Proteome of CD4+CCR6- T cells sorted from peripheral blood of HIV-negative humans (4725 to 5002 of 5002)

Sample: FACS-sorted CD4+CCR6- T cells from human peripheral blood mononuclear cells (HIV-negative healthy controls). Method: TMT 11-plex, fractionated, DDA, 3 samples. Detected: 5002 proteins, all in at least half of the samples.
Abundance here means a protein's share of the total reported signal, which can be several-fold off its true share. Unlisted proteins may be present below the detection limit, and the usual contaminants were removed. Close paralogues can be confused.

{"Symbol": "PAH", "Name": "Phenylalanine-4-hydroxylase", "Amount (ppm)": 3.2}
{"Symbol": "INTS8", "Name": "Integrator complex subunit 8", "Amount (ppm)": 3.2}
{"Symbol": "DUS3L", "Name": "tRNA-dihydrouridine(47) synthase [NAD(P)(+)]-like", "Amount (ppm)": 3.1}
{"Symbol": "GALNS", "Name": "N-acetylgalactosamine-6-sulfatase", "Amount (ppm)": 3.1}
{"Symbol": "CEP350", "Name": "Centrosome-associated protein 350", "Amount (ppm)": 3.1}
{"Symbol": "GLCCI1", "Name": "Glucocorticoid-induced transcript 1 protein", "Amount (ppm)": 3.1}
{"Symbol": "SLC25A42", "Name": "Mitochondrial coenzyme A transporter SLC25A42", "Amount (ppm)": 3.1}
{"Symbol": "EHBP1L1", "Name": "EH domain-binding protein 1-like protein 1", "Amount (ppm)": 3.1}
{"Symbol": "PTPMT1", "Name": "Phosphatidylglycerophosphatase and protein-tyrosine phosphatase 1", "Amount (ppm)": 3.1}
{"Symbol": "BCL7B", "Name": "B-cell CLL/lymphoma 7 protein family member B", "Amount (ppm)": 3.1}
{"Symbol": "MCAT", "Name": "Malonyl-CoA-acyl carrier protein transacylase, mitochondrial", "Amount (ppm)": 3.1}
{"Symbol": "KLF16", "Name": "Krueppel-like factor 16", "Amount (ppm)": 3.1}
{"Symbol": "MT-ND4", "Name": "NADH-ubiquinone oxidoreductase chain 4", "Amount (ppm)": 3.1}
{"Symbol": "IMPACT", "Name": "Protein IMPACT", "Amount (ppm)": 3.1}
{"Symbol": "RNF123", "Name": "E3 ubiquitin-protein ligase RNF123", "Amount (ppm)": 3.1}
{"Symbol": "PARG", "Name": "Poly(ADP-ribose) glycohydrolase", "Amount (ppm)": 3.1}
{"Symbol": "RNF25", "Name": "E3 ubiquitin-protein ligase RNF25", "Amount (ppm)": 3.1}
{"Symbol": "KLHL36", "Name": "Kelch-like protein 36", "Amount (ppm)": 3.1}
{"Symbol": "GATC", "Name": "Glutamyl-tRNA(Gln) amidotransferase subunit C, mitochondrial", "Amount (ppm)": 3.1}
{"Symbol": "SMAP1", "Name": "Stromal membrane-associated protein 1", "Amount (ppm)": 3.1}
{"Symbol": "GMEB2", "Name": "Glucocorticoid modulatory element-binding protein 2", "Amount (ppm)": 3}
{"Symbol": "SNRK", "Name": "SNF-related serine/threonine-protein kinase", "Amount (ppm)": 3}
{"Symbol": "ANKZF1", "Name": "tRNA endonuclease ANKZF1", "Amount (ppm)": 3}
{"Symbol": "TRAF2", "Name": "TNF receptor-associated factor 2", "Amount (ppm)": 3}
{"Symbol": "TRMT61A", "Name": "tRNA (adenine(58)-N(1))-methyltransferase catalytic subunit TRMT61A", "Amount (ppm)": 3}
{"Symbol": "NOM1", "Name": "Nucleolar MIF4G domain-containing protein 1", "Amount (ppm)": 3}
{"Symbol": "ACY1", "Name": "Aminoacylase-1", "Amount (ppm)": 3}
{"Symbol": "PLEKHG3", "Name": "Pleckstrin homology domain-containing family G member 3", "Amount (ppm)": 3}
{"Symbol": "SETD2", "Name": "Histone-lysine N-methyltransferase SETD2", "Amount (ppm)": 3}
{"Symbol": "PTGR2", "Name": "Prostaglandin reductase 2", "Amount (ppm)": 3}
{"Symbol": "C2CD2L", "Name": "Phospholipid transfer protein C2CD2L", "Amount (ppm)": 3}
{"Symbol": "TSC2", "Name": "Tuberin", "Amount (ppm)": 3}
{"Symbol": "UNG", "Name": "Uracil-DNA glycosylase", "Amount (ppm)": 3}
{"Symbol": "TAF7", "Name": "Transcription initiation factor TFIID subunit 7", "Amount (ppm)": 3}
{"Symbol": "CARMIL1", "Name": "F-actin-uncapping protein LRRC16A", "Amount (ppm)": 3}
{"Symbol": "SUZ12", "Name": "Polycomb protein SUZ12", "Amount (ppm)": 3}
{"Symbol": "KIFBP", "Name": "KIF-binding protein", "Amount (ppm)": 3}
{"Symbol": "ERGIC2", "Name": "Endoplasmic reticulum-Golgi intermediate compartment protein 2", "Amount (ppm)": 3}
{"Symbol": "SIRT1", "Name": "NAD-dependent protein deacetylase sirtuin-1", "Amount (ppm)": 3}
{"Symbol": "NSUN4", "Name": "5-cytosine rRNA methyltransferase NSUN4", "Amount (ppm)": 3}
{"Symbol": "TRAPPC14", "Name": "Trafficking protein particle complex subunit 14", "Amount (ppm)": 3}
{"Symbol": "BLOC1S4", "Name": "Biogenesis of lysosome-related organelles complex 1 subunit 4", "Amount (ppm)": 3}
{"Symbol": "SYNJ2", "Name": "Synaptojanin-2", "Amount (ppm)": 2.9}
{"Symbol": "USF2", "Name": "Upstream stimulatory factor 2", "Amount (ppm)": 2.9}
{"Symbol": "SHKBP1", "Name": "SH3KBP1-binding protein 1", "Amount (ppm)": 2.9}
{"Symbol": "MED4", "Name": "Mediator of RNA polymerase II transcription subunit 4", "Amount (ppm)": 2.9}
{"Symbol": "COG3", "Name": "Conserved oligomeric Golgi complex subunit 3", "Amount (ppm)": 2.9}
{"Symbol": "FBXW11", "Name": "F-box/WD repeat-containing protein 11", "Amount (ppm)": 2.9}
{"Symbol": "NDC1", "Name": "Nucleoporin NDC1", "Amount (ppm)": 2.9}
{"Symbol": "YEATS4", "Name": "YEATS domain-containing protein 4", "Amount (ppm)": 2.9}
{"Symbol": "FAM98A", "Name": "Protein FAM98A", "Amount (ppm)": 2.9}
{"Symbol": "SPRYD3", "Name": "SPRY domain-containing protein 3", "Amount (ppm)": 2.9}
{"Symbol": "GLUL", "Name": "Glutamine synthetase", "Amount (ppm)": 2.8}
{"Symbol": "HACD4", "Name": "Very-long-chain (3R)-3-hydroxyacyl-CoA dehydratase 4", "Amount (ppm)": 2.8}
{"Symbol": "HMG20A", "Name": "High mobility group protein 20A", "Amount (ppm)": 2.8}
{"Symbol": "BRAT1", "Name": "Integrator complex assembly factor BRAT1", "Amount (ppm)": 2.8}
{"Symbol": "MED14", "Name": "Mediator of RNA polymerase II transcription subunit 14", "Amount (ppm)": 2.8}
{"Symbol": "TRMT2A", "Name": "tRNA (uracil-5-)-methyltransferase homolog A", "Amount (ppm)": 2.8}
{"Symbol": "NUFIP2", "Name": "FMR1-interacting protein NUFIP2", "Amount (ppm)": 2.8}
{"Symbol": "TTC5", "Name": "Tetratricopeptide repeat protein 5", "Amount (ppm)": 2.8}
{"Symbol": "CRIPT", "Name": "Cysteine-rich PDZ-binding protein", "Amount (ppm)": 2.8}
{"Symbol": "USP25", "Name": "Ubiquitin carboxyl-terminal hydrolase 25", "Amount (ppm)": 2.7}
{"Symbol": "IPO11", "Name": "Importin-11", "Amount (ppm)": 2.7}
{"Symbol": "FRMD8", "Name": "FERM domain-containing protein 8", "Amount (ppm)": 2.7}
{"Symbol": "KLHDC4", "Name": "Kelch domain-containing protein 4", "Amount (ppm)": 2.7}
{"Symbol": "NFX1", "Name": "Transcriptional repressor NF-X1", "Amount (ppm)": 2.7}
{"Symbol": "TNIP2", "Name": "TNFAIP3-interacting protein 2", "Amount (ppm)": 2.7}
{"Symbol": "PNISR", "Name": "Arginine/serine-rich protein PNISR", "Amount (ppm)": 2.7}
{"Symbol": "MADD", "Name": "MAP kinase-activating death domain protein", "Amount (ppm)": 2.7}
{"Symbol": "BTAF1", "Name": "TATA-binding protein-associated factor 172", "Amount (ppm)": 2.7}
{"Symbol": "KRIT1", "Name": "Krev interaction trapped protein 1", "Amount (ppm)": 2.7}
{"Symbol": "FBXO2", "Name": "F-box only protein 2", "Amount (ppm)": 2.7}
{"Symbol": "NFXL1", "Name": "NF-X1-type zinc finger protein NFXL1", "Amount (ppm)": 2.7}
{"Symbol": "SAMD1", "Name": "Sterile alpha motif domain-containing protein 1", "Amount (ppm)": 2.7}
{"Symbol": "ACHE", "Name": "Acetylcholinesterase", "Amount (ppm)": 2.7}
{"Symbol": "DLG3", "Name": "Disks large homolog 3", "Amount (ppm)": 2.6}
{"Symbol": "KCNA3", "Name": "Potassium voltage-gated channel subfamily A member 3", "Amount (ppm)": 2.6}
{"Symbol": "GALE", "Name": "UDP-glucose 4-epimerase", "Amount (ppm)": 2.6}
{"Symbol": "IRF2BP1", "Name": "Interferon regulatory factor 2-binding protein 1", "Amount (ppm)": 2.6}
{"Symbol": "ZFP36L2", "Name": "mRNA decay activator protein ZFP36L2", "Amount (ppm)": 2.6}
{"Symbol": "PHF14", "Name": "PHD finger protein 14", "Amount (ppm)": 2.6}
{"Symbol": "ALDH4A1", "Name": "Delta-1-pyrroline-5-carboxylate dehydrogenase, mitochondrial", "Amount (ppm)": 2.6}
{"Symbol": "TEP1", "Name": "Telomerase protein component 1", "Amount (ppm)": 2.6}
{"Symbol": "PHF23", "Name": "PHD finger protein 23", "Amount (ppm)": 2.6}
{"Symbol": "MSL1", "Name": "Male-specific lethal 1 homolog", "Amount (ppm)": 2.5}
{"Symbol": "TMEM68", "Name": "DGAT1/2-independent enzyme synthesizing storage lipids", "Amount (ppm)": 2.5}
{"Symbol": "COA7", "Name": "Cytochrome c oxidase assembly factor 7", "Amount (ppm)": 2.5}
{"Symbol": "UXS1", "Name": "UDP-glucuronic acid decarboxylase 1", "Amount (ppm)": 2.5}
{"Symbol": "RAB32", "Name": "Ras-related protein Rab-32", "Amount (ppm)": 2.5}
{"Symbol": "LY6G6F", "Name": "Lymphocyte antigen 6 complex locus protein G6f", "Amount (ppm)": 2.5}
{"Symbol": "EARS2", "Name": "Nondiscriminating glutamyl-tRNA synthetase EARS2, mitochondrial", "Amount (ppm)": 2.5}
{"Symbol": "NSMCE2", "Name": "E3 SUMO-protein ligase NSE2", "Amount (ppm)": 2.5}
{"Symbol": "SRPK1", "Name": "SRSF protein kinase 1", "Amount (ppm)": 2.4}
{"Symbol": "SMG9", "Name": "Nonsense-mediated mRNA decay factor SMG9", "Amount (ppm)": 2.4}
{"Symbol": "VCF1", "Name": "Protein VCF1", "Amount (ppm)": 2.4}
{"Symbol": "ZNF362", "Name": "Zinc finger protein 362", "Amount (ppm)": 2.4}
{"Symbol": "KDM6A", "Name": "Lysine-specific demethylase 6A", "Amount (ppm)": 2.4}
{"Symbol": "ATG2B", "Name": "Autophagy-related protein 2 homolog B", "Amount (ppm)": 2.4}
{"Symbol": "HABP4", "Name": "Intracellular hyaluronan-binding protein 4", "Amount (ppm)": 2.4}
{"Symbol": "MLLT1", "Name": "Protein ENL", "Amount (ppm)": 2.4}
{"Symbol": "GIMAP2", "Name": "GTPase IMAP family member 2", "Amount (ppm)": 2.4}
{"Symbol": "ZNF143", "Name": "Zinc finger protein 143", "Amount (ppm)": 2.4}
{"Symbol": "MRPS30", "Name": "Large ribosomal subunit protein mL65", "Amount (ppm)": 2.4}
{"Symbol": "TUT4", "Name": "Terminal uridylyltransferase 4", "Amount (ppm)": 2.4}
{"Symbol": "PLS1", "Name": "Plastin-1", "Amount (ppm)": 2.4}
{"Symbol": "PSME4", "Name": "Proteasome activator complex subunit 4", "Amount (ppm)": 2.4}
{"Symbol": "TSC22D1", "Name": "TSC22 domain family protein 1", "Amount (ppm)": 2.4}
{"Symbol": "MAU2", "Name": "MAU2 chromatid cohesion factor homolog", "Amount (ppm)": 2.4}
{"Symbol": "REEP4", "Name": "Receptor expression-enhancing protein 4", "Amount (ppm)": 2.3}
{"Symbol": "EHD2", "Name": "EH domain-containing protein 2", "Amount (ppm)": 2.3}
{"Symbol": "ATF1", "Name": "Cyclic AMP-dependent transcription factor ATF-1", "Amount (ppm)": 2.3}
{"Symbol": "DNAJC30", "Name": "DnaJ homolog subfamily C member 30, mitochondrial", "Amount (ppm)": 2.3}
{"Symbol": "HAUS5", "Name": "HAUS augmin-like complex subunit 5", "Amount (ppm)": 2.3}
{"Symbol": "CLIP2", "Name": "CAP-Gly domain-containing linker protein 2", "Amount (ppm)": 2.3}
{"Symbol": "AFF4", "Name": "AF4/FMR2 family member 4", "Amount (ppm)": 2.3}
{"Symbol": "MVK", "Name": "Mevalonate kinase", "Amount (ppm)": 2.3}
{"Symbol": "LRATD2", "Name": "Protein LRATD2", "Amount (ppm)": 2.3}
{"Symbol": "CCDC69", "Name": "Coiled-coil domain-containing protein 69", "Amount (ppm)": 2.3}
{"Symbol": "IFIH1", "Name": "Interferon-induced helicase C domain-containing protein 1", "Amount (ppm)": 2.3}
{"Symbol": "XIAP", "Name": "E3 ubiquitin-protein ligase XIAP", "Amount (ppm)": 2.3}
{"Symbol": "DNAJC21", "Name": "DnaJ homolog subfamily C member 21", "Amount (ppm)": 2.3}
{"Symbol": "TRBV19", "Name": "T cell receptor beta variable 19", "Amount (ppm)": 2.3}
{"Symbol": "RPRD1A", "Name": "Regulation of nuclear pre-mRNA domain-containing protein 1A", "Amount (ppm)": 2.3}
{"Symbol": "L3MBTL3", "Name": "Lethal(3)malignant brain tumor-like protein 3", "Amount (ppm)": 2.3}
{"Symbol": "ANAPC1", "Name": "Anaphase-promoting complex subunit 1", "Amount (ppm)": 2.3}
{"Symbol": "ZNF526", "Name": "Zinc finger protein 526", "Amount (ppm)": 2.3}
{"Symbol": "GFOD2", "Name": "Glucose-fructose oxidoreductase domain-containing protein 2", "Amount (ppm)": 2.3}
{"Symbol": "DNM1", "Name": "Dynamin-1", "Amount (ppm)": 2.3}
{"Symbol": "CYTH2", "Name": "Cytohesin-2", "Amount (ppm)": 2.2}
{"Symbol": "ZMYM3", "Name": "Zinc finger MYM-type protein 3", "Amount (ppm)": 2.2}
{"Symbol": "ERI3", "Name": "ERI1 exoribonuclease 3", "Amount (ppm)": 2.2}
{"Symbol": "OTUD6B", "Name": "Deubiquitinase OTUD6B", "Amount (ppm)": 2.2}
{"Symbol": "PKP1", "Name": "Plakophilin-1", "Amount (ppm)": 2.2}
{"Symbol": "MON1B", "Name": "Vacuolar fusion protein MON1 homolog B", "Amount (ppm)": 2.2}
{"Symbol": "BRD7", "Name": "Bromodomain-containing protein 7", "Amount (ppm)": 2.2}
{"Symbol": "STN1", "Name": "CST complex subunit STN1", "Amount (ppm)": 2.2}
{"Symbol": "MSTN", "Name": "Growth/differentiation factor 8", "Amount (ppm)": 2.2}
{"Symbol": "LRRC41", "Name": "Leucine-rich repeat-containing protein 41", "Amount (ppm)": 2.2}
{"Symbol": "MRPL52", "Name": "Large ribosomal subunit protein mL52", "Amount (ppm)": 2.2}
{"Symbol": "ABCB10", "Name": "ATP-binding cassette sub-family B member 10, mitochondrial", "Amount (ppm)": 2.2}
{"Symbol": "ZNF260", "Name": "Zinc finger protein 260", "Amount (ppm)": 2.2}
{"Symbol": "GUF1", "Name": "Translation factor GUF1, mitochondrial", "Amount (ppm)": 2.2}
{"Symbol": "LRRC14", "Name": "Leucine-rich repeat-containing protein 14", "Amount (ppm)": 2.2}
{"Symbol": "GCFC2", "Name": "Intron Large complex component GCFC2", "Amount (ppm)": 2.2}
{"Symbol": "SGF29", "Name": "SAGA-associated factor 29", "Amount (ppm)": 2.2}
{"Symbol": "PF4V1", "Name": "Platelet factor 4 variant", "Amount (ppm)": 2.2}
{"Symbol": "MPP1", "Name": "55 kDa erythrocyte membrane protein", "Amount (ppm)": 2.2}
{"Symbol": "DIPK2A", "Name": "Divergent protein kinase domain 2A", "Amount (ppm)": 2.1}
{"Symbol": "MAOB", "Name": "Amine oxidase [flavin-containing] B", "Amount (ppm)": 2.1}
{"Symbol": "TAGLN3", "Name": "Transgelin-3", "Amount (ppm)": 2.1}
{"Symbol": "UAP1L1", "Name": "UDP-N-acetylhexosamine pyrophosphorylase-like protein 1", "Amount (ppm)": 2.1}
{"Symbol": "MEAK7", "Name": "MTOR-associated protein MEAK7", "Amount (ppm)": 2.1}
{"Symbol": "NCDN", "Name": "Neurochondrin", "Amount (ppm)": 2.1}
{"Symbol": "ELF2", "Name": "ETS-related transcription factor Elf-2", "Amount (ppm)": 2.1}
{"Symbol": "MED25", "Name": "Mediator of RNA polymerase II transcription subunit 25", "Amount (ppm)": 2.1}
{"Symbol": "WDR6", "Name": "tRNA (34-2'-O)-methyltransferase regulator WDR6", "Amount (ppm)": 2}
{"Symbol": "DHX57", "Name": "Putative ATP-dependent RNA helicase DHX57", "Amount (ppm)": 2}
{"Symbol": "RGCC", "Name": "Regulator of cell cycle RGCC", "Amount (ppm)": 2}
{"Symbol": "TBCK", "Name": "TBC domain-containing protein kinase-like protein", "Amount (ppm)": 2}
{"Symbol": "ZFYVE26", "Name": "Zinc finger FYVE domain-containing protein 26", "Amount (ppm)": 2}
{"Symbol": "VPS13A", "Name": "Intermembrane lipid transfer protein VPS13A", "Amount (ppm)": 2}
{"Symbol": "MCUB", "Name": "Calcium uniporter regulatory subunit MCUb, mitochondrial", "Amount (ppm)": 2}
{"Symbol": "CASP2", "Name": "Caspase-2", "Amount (ppm)": 2}
{"Symbol": "PGGHG", "Name": "Protein-glucosylgalactosylhydroxylysine glucosidase", "Amount (ppm)": 2}
{"Symbol": "KLC2", "Name": "Kinesin light chain 2", "Amount (ppm)": 2}
{"Symbol": "CKM", "Name": "Creatine kinase M-type", "Amount (ppm)": 2}
{"Symbol": "ZNF524", "Name": "Zinc finger protein 524", "Amount (ppm)": 1.9}
{"Symbol": "ADAM8", "Name": "Disintegrin and metalloproteinase domain-containing protein 8", "Amount (ppm)": 1.9}
{"Symbol": "STX12", "Name": "Syntaxin-12", "Amount (ppm)": 1.9}
{"Symbol": "CHD5", "Name": "Chromodomain-helicase-DNA-binding protein 5", "Amount (ppm)": 1.9}
{"Symbol": "NLRP1", "Name": "NACHT, LRR and PYD domains-containing protein 1", "Amount (ppm)": 1.9}
{"Symbol": "KAT6B", "Name": "Histone acetyltransferase KAT6B", "Amount (ppm)": 1.9}
{"Symbol": "ZMYM2", "Name": "Zinc finger MYM-type protein 2", "Amount (ppm)": 1.9}
{"Symbol": "YJU2", "Name": "Splicing factor YJU2", "Amount (ppm)": 1.9}
{"Symbol": "POP4", "Name": "Ribonuclease P protein subunit p29", "Amount (ppm)": 1.9}
{"Symbol": "SEMA7A", "Name": "Semaphorin-7A", "Amount (ppm)": 1.9}
{"Symbol": "MED13", "Name": "Mediator of RNA polymerase II transcription subunit 13", "Amount (ppm)": 1.9}
{"Symbol": "GLE1", "Name": "mRNA export factor GLE1", "Amount (ppm)": 1.9}
{"Symbol": "TSPYL1", "Name": "Testis-specific Y-encoded-like protein 1", "Amount (ppm)": 1.9}
{"Symbol": "FAM210A", "Name": "Protein FAM210A", "Amount (ppm)": 1.9}
{"Symbol": "VTI1A", "Name": "Vesicle transport through interaction with t-SNAREs homolog 1A", "Amount (ppm)": 1.9}
{"Symbol": "MLF2", "Name": "Myeloid leukemia factor 2", "Amount (ppm)": 1.9}
{"Symbol": "RAP2C", "Name": "Ras-related protein Rap-2c", "Amount (ppm)": 1.8}
{"Symbol": "MTO1", "Name": "5-taurinomethyluridine-[tRNA] synthase subunit MTO1, mitochondrial", "Amount (ppm)": 1.8}
{"Symbol": "IRAG2", "Name": "Inositol 1,4,5-triphosphate receptor associated 2", "Amount (ppm)": 1.8}
{"Symbol": "LTV1", "Name": "Protein LTV1 homolog", "Amount (ppm)": 1.8}
{"Symbol": "INO80", "Name": "Chromatin-remodeling ATPase INO80", "Amount (ppm)": 1.8}
{"Symbol": "CCDC71", "Name": "Coiled-coil domain-containing protein 71", "Amount (ppm)": 1.8}
{"Symbol": "SLBP", "Name": "Histone RNA hairpin-binding protein", "Amount (ppm)": 1.8}
{"Symbol": "PKHD1L1", "Name": "Fibrocystin-L", "Amount (ppm)": 1.8}
{"Symbol": "APPL2", "Name": "DCC-interacting protein 13-beta", "Amount (ppm)": 1.7}
{"Symbol": "LDAH", "Name": "Lipid droplet-associated hydrolase", "Amount (ppm)": 1.7}
{"Symbol": "ANKRD27", "Name": "Ankyrin repeat domain-containing protein 27", "Amount (ppm)": 1.7}
{"Symbol": "CDK11A", "Name": "Cyclin-dependent kinase 11A", "Amount (ppm)": 1.7}
{"Symbol": "HMCN2", "Name": "Hemicentin-2", "Amount (ppm)": 1.7}
{"Symbol": "STYX", "Name": "Serine/threonine/tyrosine-interacting protein", "Amount (ppm)": 1.6}
{"Symbol": "SLC25A13", "Name": "Electrogenic aspartate/glutamate antiporter SLC25A13, mitochondrial", "Amount (ppm)": 1.6}
{"Symbol": "ADPRH", "Name": "ADP-ribosylhydrolase ARH1", "Amount (ppm)": 1.6}
{"Symbol": "RBP1", "Name": "Retinol-binding protein 1", "Amount (ppm)": 1.6}
{"Symbol": "AFG2B", "Name": "ATPase family gene 2 protein homolog B", "Amount (ppm)": 1.6}
{"Symbol": "FOXO1", "Name": "Forkhead box protein O1", "Amount (ppm)": 1.6}
{"Symbol": "KNOP1", "Name": "Lysine-rich nucleolar protein 1", "Amount (ppm)": 1.6}
{"Symbol": "LAX1", "Name": "Lymphocyte transmembrane adapter 1", "Amount (ppm)": 1.6}
{"Symbol": "STRADA", "Name": "STE20-related kinase adapter protein alpha", "Amount (ppm)": 1.6}
{"Symbol": "ECSIT", "Name": "Evolutionarily conserved signaling intermediate in Toll pathway, mitochondrial", "Amount (ppm)": 1.6}
{"Symbol": "P2RY8", "Name": "S-geranylgeranyl-glutathione receptor P2RY8", "Amount (ppm)": 1.6}
{"Symbol": "SERPINA2", "Name": "Alpha-1-antitrypsin-related protein", "Amount (ppm)": 1.5}
{"Symbol": "MFN1", "Name": "Mitofusin-1", "Amount (ppm)": 1.5}
{"Symbol": "KIAA1143", "Name": "Uncharacterized protein KIAA1143", "Amount (ppm)": 1.5}
{"Symbol": "DENND1B", "Name": "DENN domain-containing protein 1B", "Amount (ppm)": 1.5}
{"Symbol": "RIF1", "Name": "Telomere-associated protein RIF1", "Amount (ppm)": 1.5}
{"Symbol": "ZNF687", "Name": "Zinc finger protein 687", "Amount (ppm)": 1.5}
{"Symbol": "SLC25A10", "Name": "Mitochondrial dicarboxylate carrier", "Amount (ppm)": 1.5}
{"Symbol": "RPP40", "Name": "Ribonuclease P protein subunit p40", "Amount (ppm)": 1.5}
{"Symbol": "PMM1", "Name": "Phosphomannomutase 1", "Amount (ppm)": 1.5}
{"Symbol": "HOOK1", "Name": "Protein Hook homolog 1", "Amount (ppm)": 1.5}
{"Symbol": "C17orf75", "Name": "Protein Njmu-R1", "Amount (ppm)": 1.4}
{"Symbol": "POLG", "Name": "DNA polymerase subunit gamma-1", "Amount (ppm)": 1.4}
{"Symbol": "AKR1D1", "Name": "Aldo-keto reductase family 1 member D1", "Amount (ppm)": 1.4}
{"Symbol": "TBC1D4", "Name": "TBC1 domain family member 4", "Amount (ppm)": 1.4}
{"Symbol": "SETD1B", "Name": "Histone-lysine N-methyltransferase SETD1B", "Amount (ppm)": 1.4}
{"Symbol": "KBTBD11", "Name": "Kelch repeat and BTB domain-containing protein 11", "Amount (ppm)": 1.4}
{"Symbol": "EFEMP2", "Name": "EGF-containing fibulin-like extracellular matrix protein 2", "Amount (ppm)": 1.4}
{"Symbol": "MANBA", "Name": "Beta-mannosidase", "Amount (ppm)": 1.4}
{"Symbol": "DUSP22", "Name": "Dual specificity protein phosphatase 22", "Amount (ppm)": 1.4}
{"Symbol": "TUBGCP6", "Name": "Gamma-tubulin complex component 6", "Amount (ppm)": 1.3}
{"Symbol": "SMAD3", "Name": "Mothers against decapentaplegic homolog 3", "Amount (ppm)": 1.3}
{"Symbol": "FAM76A", "Name": "Protein FAM76A", "Amount (ppm)": 1.3}
{"Symbol": "FAM98C", "Name": "Protein FAM98C", "Amount (ppm)": 1.3}
{"Symbol": "MBNL2", "Name": "Muscleblind-like protein 2", "Amount (ppm)": 1.3}
{"Symbol": "ZNF587", "Name": "Zinc finger protein 587", "Amount (ppm)": 1.3}
{"Symbol": "IGFBP7", "Name": "Insulin-like growth factor-binding protein 7", "Amount (ppm)": 1.3}
{"Symbol": "ZNF131", "Name": "Zinc finger protein 131", "Amount (ppm)": 1.3}
{"Symbol": "MED23", "Name": "Mediator of RNA polymerase II transcription subunit 23", "Amount (ppm)": 1.3}
{"Symbol": "SP140L", "Name": "Nuclear body protein SP140-like protein", "Amount (ppm)": 1.3}
{"Symbol": "PRKAR1B", "Name": "cAMP-dependent protein kinase type I-beta regulatory subunit", "Amount (ppm)": 1.3}
{"Symbol": "TUBA1A", "Name": "Tubulin alpha-1A chain", "Amount (ppm)": 1.3}
{"Symbol": "COIL", "Name": "Coilin", "Amount (ppm)": 1.2}
{"Symbol": "SNTA1", "Name": "Alpha-1-syntrophin", "Amount (ppm)": 1.2}
{"Symbol": "MEF2D", "Name": "Myocyte-specific enhancer factor 2D", "Amount (ppm)": 1.2}
{"Symbol": "KIF5C", "Name": "Kinesin heavy chain isoform 5C", "Amount (ppm)": 1.1}
{"Symbol": "KIAA1191", "Name": "Putative monooxygenase p33MONOX", "Amount (ppm)": 1.1}
{"Symbol": "HYI", "Name": "Putative hydroxypyruvate isomerase", "Amount (ppm)": 1.1}
{"Symbol": "MPLKIP", "Name": "M-phase-specific PLK1-interacting protein", "Amount (ppm)": 1.1}
{"Symbol": "DEPDC5", "Name": "GATOR1 complex protein DEPDC5", "Amount (ppm)": 1.1}
{"Symbol": "PPP1R3D", "Name": "Protein phosphatase 1 regulatory subunit 3D", "Amount (ppm)": 1.1}
{"Symbol": "WRAP53", "Name": "Telomerase Cajal body protein 1", "Amount (ppm)": 1.1}
{"Symbol": "KDM3A", "Name": "Lysine-specific demethylase 3A", "Amount (ppm)": 1.1}
{"Symbol": "HELZ2", "Name": "3'-5' exoribonuclease HELZ2", "Amount (ppm)": 1}
{"Symbol": "KDM2B", "Name": "Lysine-specific demethylase 2B", "Amount (ppm)": 1}
{"Symbol": "TNNC2", "Name": "Troponin C, skeletal muscle", "Amount (ppm)": 1}
{"Symbol": "DPH2", "Name": "2-(3-amino-3-carboxypropyl)histidine synthase subunit 2", "Amount (ppm)": 1}
{"Symbol": "RAD54L2", "Name": "Helicase ARIP4", "Amount (ppm)": 1}
{"Symbol": "ST3GAL1", "Name": "CMP-N-acetylneuraminate-beta-galactosamide-alpha-2,3-sialyltransferase 1", "Amount (ppm)": 0.99}
{"Symbol": "CWC25", "Name": "Pre-mRNA-splicing factor CWC25 homolog", "Amount (ppm)": 0.99}
{"Symbol": "APOBEC3F", "Name": "DNA dC->dU-editing enzyme APOBEC-3F", "Amount (ppm)": 0.99}
{"Symbol": "IFRD1", "Name": "Interferon-related developmental regulator 1", "Amount (ppm)": 0.98}
{"Symbol": "TJP2", "Name": "Tight junction protein 2", "Amount (ppm)": 0.98}
{"Symbol": "GCC1", "Name": "GRIP and coiled-coil domain-containing protein 1", "Amount (ppm)": 0.97}
{"Symbol": "CRMP1", "Name": "Dihydropyrimidinase-related protein 1", "Amount (ppm)": 0.96}
{"Symbol": "GANC", "Name": "Neutral alpha-glucosidase C", "Amount (ppm)": 0.96}
{"Symbol": "ING1", "Name": "Inhibitor of growth protein 1", "Amount (ppm)": 0.93}
{"Symbol": "ANKRD12", "Name": "Ankyrin repeat domain-containing protein 12", "Amount (ppm)": 0.9}
{"Symbol": "PYURF", "Name": "Protein preY, mitochondrial", "Amount (ppm)": 0.87}
{"Symbol": "CNTROB", "Name": "Centrobin", "Amount (ppm)": 0.85}
{"Symbol": "ZC3H12A", "Name": "Endoribonuclease ZC3H12A", "Amount (ppm)": 0.83}
{"Symbol": "RETSAT", "Name": "All-trans-retinol 13,14-reductase", "Amount (ppm)": 0.83}
{"Symbol": "HEATR3", "Name": "HEAT repeat-containing protein 3", "Amount (ppm)": 0.83}
{"Symbol": "TAFAZZIN", "Name": "Tafazzin", "Amount (ppm)": 0.83}
{"Symbol": "LIN9", "Name": "Protein lin-9 homolog", "Amount (ppm)": 0.81}
{"Symbol": "DST", "Name": "Dystonin", "Amount (ppm)": 0.79}
{"Symbol": "TNKS1BP1", "Name": "182 kDa tankyrase-1-binding protein", "Amount (ppm)": 0.77}
{"Symbol": "MRGBP", "Name": "MRG/MORF4L-binding protein", "Amount (ppm)": 0.75}
{"Symbol": "STXBP5", "Name": "Syntaxin-binding protein 5", "Amount (ppm)": 0.64}
{"Symbol": "S100B", "Name": "Protein S100-B", "Amount (ppm)": 0.53}
{"Symbol": "NCKIPSD", "Name": "NCK-interacting protein with SH3 domain", "Amount (ppm)": 0.51}
{"Symbol": "LAMA3", "Name": "Laminin subunit alpha-3", "Amount (ppm)": 0.5}
{"Symbol": "CTDSPL", "Name": "CTD small phosphatase-like protein", "Amount (ppm)": 0.47}